HSP10, 10 kDa heat shock protein, mitochondrial in Saccharomyces cerevisiae

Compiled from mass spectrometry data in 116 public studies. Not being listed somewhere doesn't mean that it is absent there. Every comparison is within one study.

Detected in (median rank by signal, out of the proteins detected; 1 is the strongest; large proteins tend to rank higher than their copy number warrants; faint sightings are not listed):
• colonies	no. 110 of 2500 (1 study)
• cultured cells	no. 270 of 2800 (95 studies, middle half 170 to 410)
• meiotic cells	no. 290 of 2600 (1 study)
• yeast bread (Triticum aestivum with Saccharomyces cerevisiae)	no. 360 of 1400 (1 study)

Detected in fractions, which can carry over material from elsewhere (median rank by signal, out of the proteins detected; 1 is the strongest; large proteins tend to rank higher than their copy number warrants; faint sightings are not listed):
• cultured cells, mitochondria	no. 33 of 2600 (7 studies, 4 to 110)
• cultured cells, 3,000 g pellet	no. 41 of 3900 (1 study)
• cultured cells, nucleus	no. 42 of 3300 (1 study)
• cultured cells, 1,000 g pellet	no. 72 of 3900 (1 study)
• cultured cells, vacuoles	no. 100 of 2000 (2 studies, 24 to 180)
• cultured cells, 6,000 g pellet	no. 210 of 4000 (1 study)
• cultured cells, soluble fraction	no. 240 of 2700 (3 studies, 160 to 710)
• cultured cells, insoluble fraction	no. 760 of 2800 (1 study)

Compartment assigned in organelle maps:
• mitochondrion	yeast cells

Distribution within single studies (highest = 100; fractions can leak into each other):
• fractions of cultured cells: whole 100, crude membranes 18, carbonate-washed membranes 7, ER membranes, Rtn1 immunoisolation 5
• fractions of cultured cells: 3,000 g pellet 100, 1,000 g pellet 85, 6,000 g pellet 22, 12,000 g pellet 1, down to 24,000 g pellet 1

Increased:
• wild-type Saccharomyces cerevisiae cells grown in SCD medium; rpn4 deletion vs wild type, both untreated: 1.8x (n=4)
• Saccharomyces cerevisiae cultures (total lysate); 42 °C for 30 min vs 25 °C: 6.8x (n=3)
• Saccharomyces cerevisiae cells in culture, treated with bortezomib; heat stress 37 °C for 30 min vs 25 °C, both with bortezomib: 2.2x (n=3)
• Saccharomyces cerevisiae cells in culture, treated with bortezomib; heat stress 42 °C for 30 min vs 25 °C, both with bortezomib: 2x (n=3)
• Saccharomyces cerevisiae cells grown in synthetic complete glucose medium; ups1Δ vs wild type: 1.7x (n=4)
• chromatin fraction of alpha-factor G1-arrested Saccharomyces cerevisiae cells; Zeocin vs untreated, in wild-type cells: 1.4x (n=3)
• Saccharomyces cerevisiae cells; 37 °C for 60 min vs 25 °C, wild type: 2x (n=2)
• Saccharomyces cerevisiae cells; 42 °C for 60 min vs 25 °C, wild type: 1.7x (n=3)
• Saccharomyces cerevisiae BY4741 cells grown in YPD; 41°C for 4 h vs 25°C, in wild-type: 4.1x (n=3)
• formaldehyde cross-linked total lysate (low-speed clarified) of Saccharomyces cerevisiae cells expressing Myc-tagged Tpk3; heat stress (39 C) vs unstressed: 2x (n=3)
• high-speed sedimentation fractions of cross-linked lysate of Saccharomyces cerevisiae cells expressing Myc-tagged Tpk3; heat stress (39 C) vs unstressed, supernatant fraction: 1.6x (n=3)
• clarified lysate of Saccharomyces cerevisiae BY4742 cells from log-phase culture; desiccated and rehydrated soluble fraction vs total lysate: 2.3x (n=3)
• Saccharomyces cerevisiae cells; ethanol vs glucose as carbon source, wild type: 1.6x (n=4)
• haploid Saccharomyces cerevisiae cells grown in SCD medium; prior heat shock vs no heat shock, 1 h glucose starvation: 1.8x (n=4)
• mitochondria isolated from Saccharomyces cerevisiae YPH499 cells; 37 °C vs 23 °C in wild type: 2.1x (n=4)

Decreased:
• Saccharomyces cerevisiae cells; Hsf1 depletion with Msn2/Msn4 deletion vs wild type, at 37 °C for 60 min: 2.1x (n=3)
• Saccharomyces cerevisiae anchor-away strain cells; Hsf1 depletion with Msn2/Msn4 deletion vs control strain, at 37 °C for 30 min: 3.1x (n=3)
• Saccharomyces cerevisiae cells; 2 h recovery vs YPE growth, wild type: 1.6x (n=3)
• diploid SK1 budding yeast cells; 10 h vs 0 h in sporulation medium: 1.7x (n=3)

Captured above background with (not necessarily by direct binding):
• streptavidin pull-downs of desthiobiotin-labeled proteins from Saccharomyces cerevisiae cells; DestniID-Odc1 proximity labeling vs empty-vector control: 240x (n=3)
• streptavidin pull-downs of biotinylated proteins from isolated mitochondria of Saccharomyces cerevisiae; intermembrane space APEX vs no APEX, wild type: 4.2x (n=4)
• anti-HA immunoprecipitates from isolated mitochondria of Saccharomyces cerevisiae; Aim11-HA pull-down vs empty vector: quantified only in Aim11-HA (n=2)

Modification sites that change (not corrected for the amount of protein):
• S10 phosphorylation (P38910): Saccharomyces cerevisiae wild-type cells grown in synthetic dextrose complete medium; nitrogen starvation vs exponential growth, wild type: 2.3x lower (n=6)
• S31 phosphorylation (P38910): Saccharomyces cerevisiae cells grown in SD medium; heat shock vs exponential growth, both untreated: quantified only in exponential untreated (n=3)
• S31 phosphorylation (P38910): Saccharomyces cerevisiae wild-type cells grown in synthetic dextrose complete medium; nitrogen starvation vs exponential growth, wild type: 2x lower (n=6)
• T29 phosphorylation (P38910): Saccharomyces cerevisiae wild-type cells grown in synthetic dextrose complete medium; nitrogen starvation vs exponential growth, wild type: 1.6x lower (n=6)